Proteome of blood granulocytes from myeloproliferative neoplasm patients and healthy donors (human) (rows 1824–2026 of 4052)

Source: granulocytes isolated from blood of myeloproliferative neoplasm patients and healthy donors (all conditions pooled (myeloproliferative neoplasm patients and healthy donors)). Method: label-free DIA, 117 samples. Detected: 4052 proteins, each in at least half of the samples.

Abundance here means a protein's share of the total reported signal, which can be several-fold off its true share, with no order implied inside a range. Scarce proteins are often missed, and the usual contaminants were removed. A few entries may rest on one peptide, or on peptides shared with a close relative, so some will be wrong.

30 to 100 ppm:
* AAK1, AP2-associated protein kinase 1
* ABCD3, ATP-binding cassette sub-family D member 3
* ABRAXAS2, BRISC complex subunit Abraxas 2
* ACTL6A, Actin-like protein 6A
* ADA, Adenosine deaminase
* ADAR, Double-stranded RNA-specific adenosine deaminase
* AHNAK, Neuroblast differentiation-associated protein AHNAK
* ALDH3A2, Aldehyde dehydrogenase family 3 member A2
* ALG5, Dolichyl-phosphate beta-glucosyltransferase
* ANKFY1, Rabankyrin-5
* ANKRD22, Ankyrin repeat domain-containing protein 22
* ANXA2, Annexin A2
* ARFGEF1, Brefeldin A-inhibited guanine nucleotide-exchange protein 1
* ARID3A, AT-rich interactive domain-containing protein 3A
* ARL2, ADP-ribosylation factor-like protein 2
* ARSA, Arylsulfatase A
* ATOX1, Copper transport protein ATOX1
* ATP1B3, Sodium/potassium-transporting ATPase subunit beta-3
* ATP5MG, ATP synthase F(0) complex subunit g, mitochondrial
* ATP5PB, ATP synthase peripheral stalk subunit b, mitochondrial
* ATP6AP2, Renin receptor
* B4GALT1, Beta-1,4-galactosyltransferase 1
* BABAM2, BRISC and BRCA1-A complex member 2
* BANF1, Barrier-to-autointegration factor
* BCAP31, B-cell receptor-associated protein 31
* BTK, Tyrosine-protein kinase BTK
* CAMK2G, Calcium/calmodulin-dependent protein kinase type II subunit gamma
* CCAR1, Cell division cycle and apoptosis regulator protein 1
* CCNY, Cyclin-Y
* CEACAM4, Cell adhesion molecule CEACAM4
* CENPB, Major centromere autoantigen B
* CES1, Liver carboxylesterase 1
* CFD, Complement factor D
* CHCHD3, MICOS complex subunit MIC19
* CHMP1A, Charged multivesicular body protein 1a
* CHMP3, Charged multivesicular body protein 3
* CLU, Clusterin
* COLGALT1, Procollagen galactosyltransferase 1
* COMMD3, COMM domain-containing protein 3
* COMMD4, COMM domain-containing protein 4
* COPE, Coatomer subunit epsilon
* CSGALNACT2, Chondroitin sulfate N-acetylgalactosaminyltransferase 2
* CSNK2B, Casein kinase II subunit beta
* CXCR2, C-X-C chemokine receptor type 2
* CYB561D2, Transmembrane reductase CYB561D2
* CYB5B, Cytochrome b5 type B
* CYB5R4, Cytochrome b5 reductase 4
* CYLD, Ubiquitin carboxyl-terminal hydrolase CYLD
* DCTN6, Dynactin subunit 6
* DDX23, Probable ATP-dependent RNA helicase DDX23
* DDX42, ATP-dependent RNA helicase DDX42
* DNASE1L1, Deoxyribonuclease-1-like 1
* DYNLL2, Dynein light chain 2, cytoplasmic
* EHD3, EH domain-containing protein 3
* EIF3D, Eukaryotic translation initiation factor 3 subunit D
* EIF3H, Eukaryotic translation initiation factor 3 subunit H
* EIF4G1, Eukaryotic translation initiation factor 4 gamma 1
* EIF6, Eukaryotic translation initiation factor 6
* ELMOD2, ELMO domain-containing protein 2
* ENTPD1, Ectonucleoside triphosphate diphosphohydrolase 1
* EPS15L1, Epidermal growth factor receptor substrate 15-like 1
* ETF1, Eukaryotic peptide chain release factor subunit 1
* EXOSC2, Exosome complex component RRP4
* FAF1, FAS-associated factor 1
* FAM120A, Constitutive coactivator of PPAR-gamma-like protein 1
* FHOD1, FH1/FH2 domain-containing protein 1
* GABARAPL2, Gamma-aminobutyric acid receptor-associated protein-like 2
* GBF1, Golgi-specific brefeldin A-resistance guanine nucleotide exchange factor 1
* GNPNAT1, Glucosamine 6-phosphate N-acetyltransferase
* GORASP2, Golgi reassembly-stacking protein 2
* GPCPD1, Glycerophosphocholine phosphodiesterase GPCPD1
* GSDMD, Gasdermin-D
* HACD3, Very-long-chain (3R)-3-hydroxyacyl-CoA dehydratase 3
* HAGH, Hydroxyacylglutathione hydrolase, mitochondrial
* HDAC4, Histone deacetylase 4
* HEBP1, Heme-binding protein 1
* HERC4, Probable E3 ubiquitin-protein ligase HERC4
* HK2, Hexokinase-2
* HLA-B, HLA class I histocompatibility antigen, B alpha chain
* HNRNPAB, Heterogeneous nuclear ribonucleoprotein A/B
* HSDL2, Hydroxysteroid dehydrogenase-like protein 2
* IFIT3, Interferon-induced protein with tetratricopeptide repeats 3
* IGHM, Immunoglobulin heavy constant mu
* IKBKG, NF-kappa-B essential modulator
* IL17RA, Interleukin-17 receptor A
* IMPA2, Inositol monophosphatase 2
* IPO7, Importin-7
* ISOC1, Isochorismatase domain-containing protein 1
* LGALS1, Galectin-1
* LILRA6, Leukocyte immunoglobulin-like receptor subfamily A member 6
* LONP1, Lon protease homolog, mitochondrial
* LSS, Lanosterol synthase
* LYPLAL1, Lysophospholipase-like protein 1
* MAP2K4, Dual specificity mitogen-activated protein kinase kinase 4
* MAP3K2, Mitogen-activated protein kinase kinase kinase 2
* MEMO1, Protein MEMO1
* MGST3, Glutathione S-transferase 3, mitochondrial
* MOB3A, MOB kinase activator 3A
* MTCH2, Mitochondrial carrier homolog 2
* NAA15, N-alpha-acetyltransferase 15, NatA auxiliary subunit
* NAP1L4, Nucleosome assembly protein 1-like 4
* NCF1C, Putative neutrophil cytosol factor 1C
* NDRG3, Protein NDRG3
* NDUFB5, NADH dehydrogenase [ubiquinone] 1 beta subcomplex subunit 5, mitochondrial
* NDUFS1, NADH-ubiquinone oxidoreductase 75 kDa subunit, mitochondrial
* NDUFS2, NADH dehydrogenase [ubiquinone] iron-sulfur protein 2, mitochondrial
* NDUFV1, NADH dehydrogenase [ubiquinone] flavoprotein 1, mitochondrial
* NDUFV2, NADH dehydrogenase [ubiquinone] flavoprotein 2, mitochondrial
* NHLRC2, NHL repeat-containing protein 2
* NRBP1, Nuclear receptor-binding protein
* NT5C3A, Cytosolic 5'-nucleotidase 3A
* NUCB2, Nucleobindin-2
* NUDC, Nuclear migration protein nudC
* NUDCD2, NudC domain-containing protein 2
* NUDT5, ADP-sugar pyrophosphatase
* NUMA1, Nuclear mitotic apparatus protein 1
* NUMB, Protein numb homolog
* NUP155, Nuclear pore complex protein Nup155
* OAS1, 2'-5'-oligoadenylate synthase 1
* OGDH, 2-oxoglutarate dehydrogenase complex component E1
* ORM2, Alpha-1-acid glycoprotein 2
* OTUD6B, Deubiquitinase OTUD6B
* PARVB, Beta-parvin
* PDXDC1, Pyridoxal-dependent decarboxylase domain-containing protein 1
* PHGDH, D-3-phosphoglycerate dehydrogenase
* PLSCR4, Phospholipid scramblase 4
* PMF1, Polyamine-modulated factor 1
* PPIH, Peptidyl-prolyl cis-trans isomerase H
* PPIL1, Peptidyl-prolyl cis-trans isomerase-like 1
* PPP2R5C, Serine/threonine-protein phosphatase 2A 56 kDa regulatory subunit gamma isoform
* PRPF31, U4/U6 small nuclear ribonucleoprotein Prp31
* PRPF40A, Pre-mRNA-processing factor 40 homolog A
* PRUNE2, Protein prune homolog 2
* RAB1A, Ras-related protein Rab-1A
* RAP2C, Ras-related protein Rap-2c
* RBBP5, Retinoblastoma-binding protein 5
* RBM3, RNA-binding protein 3
* RBP7, Retinoid-binding protein 7
* RELA, Transcription factor p65
* RIN3, Ras and Rab interactor 3
* RNF213, E3 ubiquitin-protein ligase RNF213
* RPL28, Large ribosomal subunit protein eL28
* RPL29, Large ribosomal subunit protein eL29
* RPL36, Large ribosomal subunit protein eL36
* RPLP0, Large ribosomal subunit protein uL10
* RPS17, Small ribosomal subunit protein eS17
* RPS19, Small ribosomal subunit protein eS19
* RRAS, Ras-related protein R-Ras
* RWDD1, RWD domain-containing protein 1
* SAMD9, Sterile alpha motif domain-containing protein 9
* SAMHD1, Deoxynucleoside triphosphate triphosphohydrolase SAMHD1
* SARNP, SAP domain-containing ribonucleoprotein
* SCARB2, Lysosome membrane protein 2
* SCYL2, SCY1-like protein 2
* SEPHS1, Selenide, water dikinase 1
* SF1, Splicing factor 1
* SHPK, Sedoheptulokinase
* SIGLEC9, Sialic acid-binding Ig-like lectin 9
* SIRPG, Signal-regulatory protein gamma
* SKP1, S-phase kinase-associated protein 1
* SLC12A9, Solute carrier family 12 member 9
* SLC30A7, Zinc transporter 7
* SLC39A11, Zinc transporter ZIP11
* SLCO4C1, Solute carrier organic anion transporter family member 4C1
* SMDT1, Essential MCU regulator, mitochondrial
* SNAPIN, SNARE-associated protein Snapin
* SNRNP70, U1 small nuclear ribonucleoprotein 70 kDa
* SNRPD1, Small nuclear ribonucleoprotein Sm D1
* SRPK1, SRSF protein kinase 1
* SRRT, Serrate RNA effector molecule homolog
* SRSF3, Serine/arginine-rich splicing factor 3
* STAT5B, Signal transducer and activator of transcription 5B
* STBD1, Starch-binding domain-containing protein 1
* STOML2, Stomatin-like protein 2, mitochondrial
* STRN, Striatin
* SUGT1, Protein SGT1 homolog
* SVIP, Small VCP/p97-interacting protein
* SWAP70, Switch-associated protein 70
* TBC1D9B, TBC1 domain family member 9B
* TCEA1, Transcription elongation factor A protein 1
* THOC2, THO complex subunit 2
* TMED7, Transmembrane emp24 domain-containing protein 7
* TMEM205, Transmembrane protein 205
* TMSB10, Thymosin beta-10
* TNFAIP6, Tumor necrosis factor-inducible gene 6 protein
* TOP1, DNA topoisomerase 1
* TP53I11, Tumor protein p53-inducible protein 11
* TRAPPC5, Trafficking protein particle complex subunit 5
* TRIM22, E3 ubiquitin-protein ligase TRIM22
* TRIP13, Pachytene checkpoint protein 2 homolog
* TTC37
* TUBG1, Tubulin gamma-1 chain
* UBASH3B, Ubiquitin-associated and SH3 domain-containing protein B
* UBE2L6, Ubiquitin/ISG15-conjugating enzyme E2 L6
* UBE2O, (E3-independent) E2 ubiquitin-conjugating enzyme
* UBTF, Nucleolar transcription factor 1
* UCHL5, Ubiquitin carboxyl-terminal hydrolase isozyme L5
* UFM1, Ubiquitin-fold modifier 1
* VPS13C, Intermembrane lipid transfer protein VPS13C
* VPS26C, Vacuolar protein sorting-associated protein 26C
* VPS39, Vam6/Vps39-like protein
* VPS4A, Vacuolar protein sorting-associated protein 4A
* VTI1B, Vesicle transport through interaction with t-SNAREs homolog 1B